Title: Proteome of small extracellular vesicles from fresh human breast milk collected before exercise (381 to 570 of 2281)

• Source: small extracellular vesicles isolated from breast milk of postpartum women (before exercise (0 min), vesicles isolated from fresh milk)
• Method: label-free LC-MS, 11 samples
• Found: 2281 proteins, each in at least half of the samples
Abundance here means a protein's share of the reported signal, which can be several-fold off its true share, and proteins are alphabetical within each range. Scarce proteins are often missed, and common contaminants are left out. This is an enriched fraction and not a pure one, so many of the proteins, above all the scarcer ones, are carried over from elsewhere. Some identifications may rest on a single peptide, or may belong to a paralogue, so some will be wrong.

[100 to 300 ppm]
gene	protein_name	usual_location
ACE2	Angiotensin-converting enzyme 2	secreted and cell membrane
ANXA1	Annexin A1	nucleus and cytoplasm
BSG	Basigin	melanosome and cell membrane
C1QTNF1	Complement C1q tumor necrosis factor-related protein 1	secreted
CA2	Carbonic anhydrase 2	cytoplasm and cell membrane
CBR1	Carbonyl reductase [NADPH] 1	cytoplasm
CCT3	T-complex protein 1 subunit gamma	cytoplasm
CD2AP	CD2-associated protein	cytoplasm and cytoskeleton
CDH1	Cadherin-1	cell junction and adherens junction
CHMP2B	Charged multivesicular body protein 2b	cytoplasm and cytosol
CHMP3	Charged multivesicular body protein 3	cytoplasm and cytosol
CSRP1	Cysteine and glycine-rich protein 1	nucleus
DBNL	Drebrin-like protein	cytoplasm and cytoskeleton
DNAJA1	DnaJ homolog subfamily A member 1	membrane and cytoplasm
EFHD1	EF-hand domain-containing protein D1	mitochondrion
EVPL	Envoplakin	cell junction and desmosome
FKBP4	Peptidyl-prolyl cis-trans isomerase FKBP4	cytoplasm and cytosol
FTH1	Ferritin heavy chain	cytoplasm and lysosome
GLOD4	Glyoxalase domain-containing protein 4	mitochondrion
HYOU1	Hypoxia up-regulated protein 1	endoplasmic reticulum
IGHM	Immunoglobulin heavy constant mu	secreted and cell membrane
KIF5B	Kinesin-1 heavy chain	cytoplasm and cytoskeleton
KRAS	GTPase KRas	cell membrane and endomembrane system
LDHA	L-lactate dehydrogenase A chain	cytoplasm
MARCKSL1	MARCKS-related protein	cytoplasm and cytoskeleton
MUC15	Mucin-15	cell membrane and secreted
NAGLU	Alpha-N-acetylglucosaminidase	lysosome
OLFM4	Olfactomedin-4	secreted and extracellular space
PABPC1	Polyadenylate-binding protein 1	cytoplasm and stress granule
PFKL	ATP-dependent 6-phosphofructokinase, liver type	cytoplasm
PPP2R1A	Serine/threonine-protein phosphatase 2A 65 kDa regulatory subunit A alpha isoform	cytoplasm and nucleus
RAB1B	Ras-related protein Rab-1B	cytoplasm and membrane
RAB25	Ras-related protein Rab-25	cell membrane and cytoplasmic vesicle
RPS16	Small ribosomal subunit protein uS9	cytoplasm and nucleus
RPS2	Small ribosomal subunit protein uS5	cytoplasm and nucleus
RPS9	Small ribosomal subunit protein uS4	cytoplasm and nucleus
S100A11	Protein S100-A11	cytoplasm and nucleus
SERPINB6	Serpin B6	cytoplasm
SLC44A2	Choline transporter-like protein 2	cell membrane and mitochondrion
SOD1	Superoxide dismutase [Cu-Zn]	cytoplasm and nucleus
STAMBP	STAM-binding protein	nucleus and membrane
SULF2	Extracellular sulfatase Sulf-2	endoplasmic reticulum and Golgi
TSG101	Tumor susceptibility gene 101 protein	cytoplasm and early endosome membrane
UBE2N	Ubiquitin-conjugating enzyme E2 N	nucleus and cytoplasm

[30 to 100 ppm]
gene	name	usual_location
AACS	Acetoacetyl-CoA synthetase	cytoplasm and cytosol
AARS1	Alanine--tRNA ligase, cytoplasmic	cytoplasm and nucleus
ABI1	Abl interactor 1	cytoplasm and nucleus
ACSL3	Fatty acid CoA ligase Acsl3	mitochondrion and peroxisome
ADCY3	Adenylate cyclase type 3	cell membrane and cytoplasm
ADGRG6	Adhesion G-protein coupled receptor G6	cell membrane
AGPAT1	1-acyl-sn-glycerol-3-phosphate acyltransferase alpha	endoplasmic reticulum
ALDOC	Fructose-bisphosphate aldolase C	
ANXA11	Annexin A11	cytoplasm and melanosome
APPL1	DCC-interacting protein 13-alpha	early endosome membrane and nucleus
ASL	Argininosuccinate lyase	
BAIAP2L1	BAR/IMD domain-containing adapter protein 2-like 1	cytoplasm and cytoskeleton
BDH2	Dehydrogenase/reductase SDR family member 6	cytoplasm
BPNT1	3'(2'),5'-bisphosphate nucleotidase 1	
CAB39L	Calcium-binding protein 39-like	
CAND1	Cullin-associated NEDD8-dissociated protein 1	cytoplasm and nucleus
CANX	Calnexin	endoplasmic reticulum and mitochondrion
CAPZA2	F-actin-capping protein subunit alpha-2	
CARMIL1	F-actin-uncapping protein LRRC16A	cytoplasm and cytoskeleton
CAT	Catalase	peroxisome
CCL28	C-C motif chemokine 28	secreted
CD33	Myeloid cell surface antigen CD33	cell membrane and peroxisome
CD47	Leukocyte surface antigen CD47	cell membrane
CD82	CD82 antigen	cell membrane and cytoplasmic vesicle
CEACAM1	Cell adhesion molecule CEACAM1	cell membrane and lateral cell membrane
CHP1	Calcineurin B homologous protein 1	nucleus and cytoplasm
CNTFR	Ciliary neurotrophic factor receptor subunit alpha	cell membrane
COPA	Coatomer subunit alpha	cytoplasm and Golgi
CSNK1A1	Casein kinase I isoform alpha	cytoplasm and cytoskeleton
CTNNA1	Catenin alpha-1	cytoplasm and cytoskeleton
CTNND1	Catenin delta-1	cell junction and adherens junction
CYB5A	Cytochrome b5	endoplasmic reticulum and microsome membrane
DAB2	Disabled homolog 2	cytoplasm and cytoplasmic vesicle
DDX3X	ATP-dependent RNA helicase DDX3X	cell membrane and nucleus
DNAJA2	DnaJ homolog subfamily A member 2	membrane
DNAJB2	DnaJ homolog subfamily B member 2	cytoplasm and nucleus
DNAJB9	DnaJ homolog subfamily B member 9	endoplasmic reticulum
ENAH	Protein enabled homolog	cytoplasm and cytoskeleton
EPCAM	Epithelial cell adhesion molecule	lateral cell membrane and cell junction
EPRS1	Bifunctional glutamate/proline--tRNA ligase	cytoplasm and cytosol
ESD	S-formylglutathione hydrolase	cytoplasm and cytoplasmic vesicle
FERMT2	Fermitin family homolog 2	cytoplasm and cell cortex
FKBP1A	Peptidyl-prolyl cis-trans isomerase FKBP1A	cytoplasm and cytosol
FLNA	Filamin-A	cytoplasm and cell cortex
FNBP1L	Formin-binding protein 1-like	cytoplasm and cytoskeleton
FOLH1	Glutamate carboxypeptidase 2	cell membrane and cytoplasm
FSCN1	Fascin	cytoplasm and cytosol
G6PD	Glucose-6-phosphate 1-dehydrogenase	cytoplasm and cytosol
GALK1	Galactokinase	
GMPPA	Mannose-1-phosphate guanylyltransferase regulatory subunit alpha	cytoplasm
GNA13	Guanine nucleotide-binding protein subunit alpha-13	cell membrane and melanosome
GNB1	Guanine nucleotide-binding protein G(I)/G(S)/G(T) subunit beta-1	
GOT1	Aspartate aminotransferase, cytoplasmic	cytoplasm
GPD1	Glycerol-3-phosphate dehydrogenase [NAD(+)], cytoplasmic	cytoplasm
GPT	Alanine aminotransferase 1	cytoplasm
GRB2	Growth factor receptor-bound protein 2	nucleus and cytoplasm
HLA-DRA	HLA class II histocompatibility antigen, DR alpha chain	cell membrane and endoplasmic reticulum
HLA-DRB1	HLA class II histocompatibility antigen, DRB1 beta chain	cell membrane and endoplasmic reticulum
IGLC2	Immunoglobulin lambda constant 2	secreted and cell membrane
JCHAIN	Immunoglobulin J chain	secreted
KCTD14	BTB/POZ domain-containing protein KCTD14	
LGALS3	Galectin-3	cytoplasm and nucleus
LIN7C	Protein lin-7 homolog C	cell membrane and basolateral cell membrane
LRRC26	Leucine-rich repeat-containing protein 26	cell membrane and cytoplasm
LTA4H	Leukotriene A-4 hydrolase	cytoplasm
MAP2K1	Dual specificity mitogen-activated protein kinase kinase 1	cytoplasm and cytoskeleton
MAPK1	Mitogen-activated protein kinase 1	cytoplasm and cytoskeleton
MATN2	Matrilin-2	secreted
MPZL1	Myelin protein zero-like protein 1	membrane
MVD	Diphosphomevalonate decarboxylase	cytoplasm
NAGK	N-acetyl-D-glucosamine kinase	
NHSL3	NHS-like protein 3	
NIBAN1	Protein Niban 1	cytoplasm and membrane
NME3	Nucleoside diphosphate kinase 3	mitochondrion and cytoplasm
NPEPPS	Puromycin-sensitive aminopeptidase	cytoplasm and cytosol
NPTN	Neuroplastin	cell membrane and postsynaptic density
NSF	Vesicle-fusing ATPase	cytoplasm
OCLN	Occludin	cell membrane and cell junction
OSBP	Oxysterol-binding protein 1	cytoplasm and cytosol
PCBP1	Poly(rC)-binding protein 1	nucleus and cytoplasm
PCMT1	Protein-L-isoaspartate(D-aspartate) O-methyltransferase	cytoplasm and cytosol
PDCD6	Programmed cell death protein 6	endoplasmic reticulum and cytoplasmic vesicle
PDLIM5	PDZ and LIM domain protein 5	postsynaptic density and presynapse
PGM2	Phosphopentomutase	cytoplasm and cytosol
PLPBP	Pyridoxal phosphate homeostasis protein	
PLS1	Plastin-1	cytoplasm and cell projection
PMM2	Phosphomannomutase 2	cytoplasm
PPP1R7	Protein phosphatase 1 regulatory subunit 7	nucleus
PRKACA	cAMP-dependent protein kinase catalytic subunit alpha	cytoplasm and cell membrane
PRKAR2A	cAMP-dependent protein kinase type II-alpha regulatory subunit	cytoplasm and cell membrane
PRKCD	Protein kinase C delta type	cytoplasm and perinuclear region
PTGFRN	Prostaglandin F2 receptor negative regulator	endoplasmic reticulum and Golgi
PTPRF	Receptor-type tyrosine-protein phosphatase F	membrane
PYGL	Glycogen phosphorylase, liver form	cytoplasm and cytosol
QARS1	Glutamine--tRNA ligase	cytoplasm and cytosol
RAB13	Ras-related protein Rab-13	cell membrane and cytoplasmic vesicle membrane
RAB35	Ras-related protein Rab-35	cell membrane and membrane
RAB6A	Ras-related protein Rab-6A	Golgi and cytoplasmic vesicle
RAI14	Ankycorbin	cytoplasm and cytoskeleton
RAP1A	Ras-related protein Rap-1A	cell membrane and cytoplasm
REEP5	Receptor expression-enhancing protein 5	endoplasmic reticulum and sarcoplasmic reticulum membrane
RHOC	Rho-related GTP-binding protein RhoC	cell membrane and cleavage furrow
RP2	Protein XRP2	cell membrane and cell projection
RPL13	Large ribosomal subunit protein eL13	cytoplasm
RPL26	Large ribosomal subunit protein uL24	cytoplasm
RPL27	Large ribosomal subunit protein eL27	cytoplasm and cytosol
RPL5	Large ribosomal subunit protein uL18	cytoplasm and nucleus
RPL6	Large ribosomal subunit protein eL6	cytoplasm and cytosol
RPL8	Large ribosomal subunit protein uL2	cytoplasm
RPL9	Large ribosomal subunit protein uL6	cytoplasm
RPN1	Dolichyl-diphosphooligosaccharide--protein glycosyltransferase subunit 1	endoplasmic reticulum and melanosome
RPS11	Small ribosomal subunit protein uS17	cytoplasm and nucleus
RPS15A	Small ribosomal subunit protein uS8	cytoplasm and nucleus
RPS19	Small ribosomal subunit protein eS19	cytoplasm and nucleus
RPS5	Small ribosomal subunit protein uS7	cytoplasm and nucleus
RPS7	Small ribosomal subunit protein eS7	cytoplasm and cytoskeleton
RPSA	Small ribosomal subunit protein uS2	cell membrane and cytoplasm
SEPTIN2	Septin-2	cytoplasm and cytoskeleton
SEPTIN7	Septin-7	cytoplasm and chromosome
SEPTIN9	Septin-9	cytoplasm and cytoskeleton
SFN	14-3-3 protein sigma	cytoplasm and nucleus
SHANK2	SH3 and multiple ankyrin repeat domains protein 2	apical cell membrane and cytoplasm
SLC6A14	Sodium- and chloride-dependent neutral and basic amino acid transporter B(0+)	membrane and apical cell membrane
STAT5A	Signal transducer and activator of transcription 5A	cytoplasm and nucleus
STEAP4	Metalloreductase STEAP4	cell membrane and Golgi
SYK	Tyrosine-protein kinase SYK	cell membrane and cytoplasm
TALDO1	Transaldolase	nucleus and cytoplasm
TAOK1	Serine/threonine-protein kinase TAO1	cytoplasm
TBC1D10A	TBC1 domain family member 10A	cell projection and microvillus
TM9SF2	Transmembrane 9 superfamily member 2	endosome membrane and Golgi
TMBIM1	Protein lifeguard 3	membrane and lysosome
TNFSF13	Tumor necrosis factor ligand superfamily member 13	secreted
TOLLIP	Toll-interacting protein	cytoplasm and endosome
TOR2A	Torsin-2A	endoplasmic reticulum
TSKU	Tsukushi	secreted
TTC7B	Tetratricopeptide repeat protein 7B	cytoplasm and cytosol
TWF1	Twinfilin-1	cytoplasm and cytoskeleton
TWF2	Twinfilin-2	cytoplasm and cytoskeleton
TXNRD1	Thioredoxin reductase 1, cytoplasmic	cytoplasm and nucleus
UBE2V1	Ubiquitin-conjugating enzyme E2 variant 1	nucleus
UCHL3	Ubiquitin carboxyl-terminal hydrolase isozyme L3	cytoplasm
UEVLD	Ubiquitin-conjugating enzyme E2 variant 3	
VASP	Vasodilator-stimulated phosphoprotein	cytoplasm and cytoskeleton
VPS28	Vacuolar protein sorting-associated protein 28 homolog	cell membrane and late endosome membrane
VPS35	Vacuolar protein sorting-associated protein 35	cytoplasm and membrane
YWHAQ	14-3-3 protein theta	cytoplasm